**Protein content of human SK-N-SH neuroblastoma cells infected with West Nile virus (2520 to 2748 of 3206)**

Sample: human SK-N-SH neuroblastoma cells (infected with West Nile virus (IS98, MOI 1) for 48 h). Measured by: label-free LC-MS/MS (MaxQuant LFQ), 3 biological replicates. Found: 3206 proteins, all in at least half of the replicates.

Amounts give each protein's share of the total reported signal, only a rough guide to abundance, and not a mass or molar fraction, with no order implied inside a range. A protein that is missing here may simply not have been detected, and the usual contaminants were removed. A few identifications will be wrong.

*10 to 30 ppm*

| gene | name |
| --- | --- |
| AAMP | Angio-associated migratory cell protein |
| ABI1 | Abl interactor 1 |
| ACBD5 | Acyl-CoA-binding domain-containing protein 5 |
| ACP2 | Lysosomal acid phosphatase |
| ADGRL2 | Adhesion G protein-coupled receptor L2 |
| AFG2A | ATPase family gene 2 protein homolog A |
| ANO6 | Anoctamin-6 |
| APOL2 | Apolipoprotein L2 |
| APOOL | MICOS complex subunit MIC27 |
| ARF6 | ADP-ribosylation factor 6 |
| ARL2 | ADP-ribosylation factor-like protein 2 |
| ATP1B3 | Sodium/potassium-transporting ATPase subunit beta-3 |
| ATP6AP1 | V-type proton ATPase subunit S1 |
| ATP6V1C1 | V-type proton ATPase subunit C 1 |
| AUP1 | Lipid droplet-regulating VLDL assembly factor AUP1 |
| B3GAT3 | Galactosylgalactosylxylosylprotein 3-beta-glucuronosyltransferase 3 |
| BAG5 | BAG family molecular chaperone regulator 5 |
| BCS1L | Mitochondrial chaperone BCS1 |
| BIN1 | Myc box-dependent-interacting protein 1 |
| C11orf54 | Ester hydrolase C11orf54 |
| CAVIN2 | Caveolae-associated protein 2 |
| CBFB | Core-binding factor subunit beta |
| CDS2 | Phosphatidate cytidylyltransferase 2 |
| CHCHD6 | MICOS complex subunit MIC25 |
| CHMP4A | Charged multivesicular body protein 4a |
| CMAS | N-acylneuraminate cytidylyltransferase |
| CNPY4 | Protein canopy homolog 4 |
| COX20 | Cytochrome c oxidase assembly protein COX20, mitochondrial |
| CPSF4 | Cleavage and polyadenylation specificity factor subunit 4 |
| CTCF | Transcriptional repressor CTCF |
| CTNNA2 | Catenin alpha-2 |
| CTSL | Procathepsin L |
| CUL1 | Cullin-1 |
| CUL3 | Cullin-3 |
| CUL4B | Cullin-4B |
| CYGB | Cytoglobin |
| DCUN1D1 | DCN1-like protein 1 |
| DDX54 | ATP-dependent RNA helicase DDX54 |
| DECR2 | Peroxisomal 2,4-dienoyl-CoA reductase [(3E)-enoyl-CoA-producing] |
| DHCR7 | 7-dehydrocholesterol reductase |
| DHRS7 | Dehydrogenase/reductase SDR family member 7 |
| DHX36 | ATP-dependent DNA/RNA helicase DHX36 |
| DHX38 | Pre-mRNA-splicing factor ATP-dependent RNA helicase PRP16 |
| DNAJC2 | DnaJ homolog subfamily C member 2 |
| DNASE2 | Deoxyribonuclease-2-alpha |
| DNPEP | Aspartyl aminopeptidase |
| DUSP12 | Dual specificity protein phosphatase 12 |
| ECHDC1 | Ethylmalonyl-CoA decarboxylase |
| EDEM3 | ER degradation-enhancing alpha-mannosidase-like protein 3 |
| EFL1 | Elongation factor-like GTPase 1 |
| EGLN1 | Egl nine homolog 1 |
| EIF4EBP2 | Eukaryotic translation initiation factor 4E-binding protein 2 |
| ELMO2 | Engulfment and cell motility protein 2 |
| ERAL1 | GTPase Era, mitochondrial |
| EXOC2 | Exocyst complex component 2 |
| EXOC7 | Exocyst complex component 7 |
| FAH | Fumarylacetoacetase |
| FAM50A | Protein FAM50A |
| FARP1 | FERM, ARHGEF and pleckstrin domain-containing protein 1 |
| FBLIM1 | Filamin-binding LIM protein 1 |
| FGF2 | Fibroblast growth factor 2 |
| FKBP5 | Peptidyl-prolyl cis-trans isomerase FKBP5 |
| FOXK1 | Forkhead box protein K1 |
| FOXRED1 | FAD-dependent oxidoreductase domain-containing protein 1 |
| FSIP2 | Fibrous sheath-interacting protein 2 |
| FUCA2 | Plasma alpha-L-fucosidase |
| GAPVD1 | GTPase-activating protein and VPS9 domain-containing protein 1 |
| GLA | Alpha-galactosidase A |
| GLYR1 | Cytokine-like nuclear factor N-PAC |
| GOSR1 | Golgi SNAP receptor complex member 1 |
| GPATCH4 | G patch domain-containing protein 4 |
| GPHN | Gephyrin |
| GPRIN1 | G protein-regulated inducer of neurite outgrowth 1 |
| GSK3B | Glycogen synthase kinase-3 beta |
| GSTZ1 | Maleylacetoacetate isomerase |
| GTF3C5 | General transcription factor 3C polypeptide 5 |
| HARS2 | Histidine--tRNA ligase, mitochondrial |
| HAX1 | HCLS1-associated protein X-1 |
| HCCS | Holocytochrome c-type synthase |
| HERC4 | Probable E3 ubiquitin-protein ligase HERC4 |
| HMGCS1 | Hydroxymethylglutaryl-CoA synthase, cytoplasmic |
| HRAS | GTPase HRas |
| HYPK | Huntingtin-interacting protein K |
| IBA57 | Iron-sulfur cluster assembly factor IBA57, mitochondrial |
| IGBP1 | Immunoglobulin-binding protein 1 |
| INTS3 | Integrator complex subunit 3 |
| ISCU | Iron-sulfur cluster assembly enzyme ISCU |
| KIF5C/KIF5A | Kinesin heavy chain isoform 5C |
| LDLR | Low-density lipoprotein receptor |
| LIMCH1 | LIM and calponin homology domains-containing protein 1 |
| LNPK | Endoplasmic reticulum junction formation protein lunapark |
| LPCAT1 | Lysophosphatidylcholine acyltransferase 1 |
| LRWD1 | Leucine-rich repeat and WD repeat-containing protein 1 |
| LSG1 | Large subunit GTPase 1 homolog |
| LUM | Lumican |
| LUZP1 | Leucine zipper protein 1 |
| MAD2L1 | Mitotic spindle assembly checkpoint protein MAD2A |
| MAIP1 | m-AAA protease-interacting protein 1, mitochondrial |
| MAP1S | Microtubule-associated protein 1S |
| MAP2 | Microtubule-associated protein 2 |
| MAPK3 | Mitogen-activated protein kinase 3 |
| MEAK7 | MTOR-associated protein MEAK7 |
| MFAP4 | Microfibril-associated glycoprotein 4 |
| MFN2 | Mitofusin-2 |
| MGME1 | Mitochondrial genome maintenance exonuclease 1 |
| MMAB | Corrinoid adenosyltransferase MMAB |
| MMGT1 | ER membrane protein complex subunit 5 |
| MMTAG2 | Multiple myeloma tumor-associated protein 2 |
| MPDU1 | Mannose-P-dolichol utilization defect 1 protein |
| MRPL32 | Large ribosomal subunit protein bL32m |
| MRPL52 | Large ribosomal subunit protein mL52 |
| MRPS6 | Small ribosomal subunit protein bS6m |
| NAGA | Alpha-N-acetylgalactosaminidase |
| NARS2 | Asparaginyl-tRNA synthetase |
| NBAS | NBAS subunit of NRZ tethering complex |
| NDUFAF1 | Complex I intermediate-associated protein 30, mitochondrial |
| NDUFAF4 | NADH dehydrogenase [ubiquinone] 1 alpha subcomplex assembly factor 4 |
| NDUFAF7 | Protein arginine methyltransferase NDUFAF7, mitochondrial |
| NDUFB5 | NADH dehydrogenase [ubiquinone] 1 beta subcomplex subunit 5, mitochondrial |
| NDUFB6 | NADH dehydrogenase [ubiquinone] 1 beta subcomplex subunit 6 |
| NDUFS5 | NADH dehydrogenase [ubiquinone] iron-sulfur protein 5 |
| NELFE | Negative elongation factor E |
| NEU1 | Sialidase-1 |
| NFU1 | NFU1 iron-sulfur cluster scaffold homolog, mitochondrial |
| NLE1 | Notchless protein homolog 1 |
| NME3 | Nucleoside diphosphate kinase 3 |
| NSA2 | Ribosome biogenesis protein NSA2 homolog |
| NT5C2 | Cytosolic purine 5'-nucleotidase |
| NTMT1 | N-terminal Xaa-Pro-Lys N-methyltransferase 1 |
| NUMB | Protein numb homolog |
| OSBPL3 | Oxysterol-binding protein-related protein 3 |
| OXA1L | Mitochondrial inner membrane protein OXA1L |
| PAIP1 | Polyadenylate-binding protein-interacting protein 1 |
| PAPOLA | Poly(A) polymerase alpha |
| PCCA | Propionyl-CoA carboxylase alpha chain, mitochondrial |
| PCCB | Propionyl-CoA carboxylase beta chain, mitochondrial |
| PCDH10 | Protocadherin-10 |
| PCSK1N | ProSAAS |
| PCYT1A | Choline-phosphate cytidylyltransferase A |
| PDCD10 | Programmed cell death protein 10 |
| PDCL3 | Phosducin-like protein 3 |
| PDS5B | Sister chromatid cohesion protein PDS5 homolog B |
| PDXDC1/PDXDC2P | Pyridoxal-dependent decarboxylase domain-containing protein 1 |
| PELO | Protein pelota homolog |
| PEX19/DCAF8 | Peroxisomal biogenesis factor 19 |
| PHLPP1 | PH domain leucine-rich repeat-containing protein phosphatase 1 |
| PIGT | GPI-anchor transamidase component PIGT |
| PIP4K2B | Phosphatidylinositol 5-phosphate 4-kinase type-2 beta |
| PITPNA | Phosphatidylinositol transfer protein alpha isoform |
| PKN1 | Serine/threonine-protein kinase N1 |
| PNKP | Bifunctional polynucleotide phosphatase/kinase |
| POLE3 | DNA polymerase epsilon subunit 3 |
| POLR2L | DNA-directed RNA polymerases I, II, and III subunit RPABC5 |
| POP1 | Ribonucleases P/MRP protein subunit POP1 |
| PPHLN1 | Periphilin-1 |
| PPP4R3A | Serine/threonine-protein phosphatase 4 regulatory subunit 3A |
| PPP6R3 | Serine/threonine-protein phosphatase 6 regulatory subunit 3 |
| PRKAA1 | 5'-AMP-activated protein kinase catalytic subunit alpha-1 |
| PRKCI | Protein kinase C iota type |
| PRNP | Major prion protein |
| PRRX1 | Paired mesoderm homeobox protein 1 |
| PRXL2A | Peroxiredoxin-like 2A |
| RAB11FIP5 | Rab11 family-interacting protein 5 |
| RAB35 | Ras-related protein Rab-35 |
| RAB5A | Ras-related protein Rab-5A |
| RAB5B | Ras-related protein Rab-5B |
| RAC2 | Ras-related C3 botulinum toxin substrate 2 |
| RASA1 | Ras GTPase-activating protein 1 |
| RBBP9 | Serine hydrolase RBBP9 |
| RCOR1/RCOR3 | REST corepressor 1 |
| RIDA | 2-iminobutanoate/2-iminopropanoate deaminase |
| RNASEH2C | Ribonuclease H2 subunit C |
| RNF214 | RING finger protein 214 |
| RP2 | Protein XRP2 |
| RPAP3 | RNA polymerase II-associated protein 3 |
| RRM2 | Ribonucleoside-diphosphate reductase subunit M2 |
| RTCA | RNA 3'-terminal phosphate cyclase |
| RTL1 | Retrotransposon-like protein 1 |
| SCAF1 | Splicing factor, arginine/serine-rich 19 |
| SDC1 | Syndecan-1 |
| SEC24A | Protein transport protein Sec24A |
| SENP3 | Sentrin-specific protease 3 |
| SEPTIN5 | Septin-5 |
| SERPINB1 | Leukocyte elastase inhibitor |
| SIN3A | Paired amphipathic helix protein Sin3a |
| SLC30A7 | Zinc transporter 7 |
| SLC35B2 | Adenosine 3'-phospho 5'-phosphosulfate transporter 1 |
| SLC7A1 | High affinity cationic amino acid transporter 1 |
| SMAD4 | Mothers against decapentaplegic homolog 4 |
| SNAP25 | Synaptosomal-associated protein 25 |
| SNAP29 | Synaptosomal-associated protein 29 |
| SP100 | Nuclear autoantigen Sp-100 |
| SPTBN2 | Spectrin beta chain, non-erythrocytic 2 |
| SPTLC2 | Serine palmitoyltransferase 2 |
| SRGAP2/SRGAP2C | SLIT-ROBO Rho GTPase-activating protein 2 |
| SRPK1 | SRSF protein kinase 1 |
| STK4 | Serine/threonine-protein kinase 4 |
| STX7 | Syntaxin-7 |
| SUPT4H1 | Transcription elongation factor SPT4 |
| SURF1 | Surfeit locus protein 1 |
| SWAP70 | Switch-associated protein 70 |
| TAGLN3 | Transgelin-3 |
| TBC1D15 | TBC1 domain family member 15 |
| TCAF1 | TRPM8 channel-associated factor 1 |
| TCF4 | Transcription factor 4 |
| TEX10 | Testis-expressed protein 10 |
| TGFB1I1 | Transforming growth factor beta-1-induced transcript 1 protein |
| THOC5 | THO complex subunit 5 |
| TIGAR | Fructose-2,6-bisphosphatase TIGAR |
| TIMM10B | Mitochondrial import inner membrane translocase subunit Tim10 B |
| TMCO1 | Calcium load-activated calcium channel |
| TMEM70 | Transmembrane protein 70, mitochondrial |
| TMTC3 | Protein O-mannosyl-transferase TMTC3 |
| TMUB1 | Transmembrane and ubiquitin-like domain-containing protein 1 |
| TNPO2 | Transportin-2 |
| TOR1B | Torsin-1B |
| TP53I3 | Quinone oxidoreductase PIG3 |
| TRAPPC3 | Trafficking protein particle complex subunit 3 |
| UBE3A | Ubiquitin-protein ligase E3A |
| UHRF1 | E3 ubiquitin-protein ligase UHRF1 |
| UQCC2 | Ubiquinol-cytochrome c reductase complex assembly factor 2 |
| USP15 | Ubiquitin carboxyl-terminal hydrolase 15 |
| UTP3 | Something about silencing protein 10 |
| VAT1L | Synaptic vesicle membrane protein VAT-1 homolog-like |
| VPS26B | Vacuolar protein sorting-associated protein 26B |
| VWA8 | von Willebrand factor A domain-containing protein 8 |
| WTAP | Pre-mRNA-splicing regulator WTAP |
| YARS2 | Tyrosine--tRNA ligase, mitochondrial |
| ZMYND8 | MYND-type zinc finger-containing chromatin reader ZMYND8 |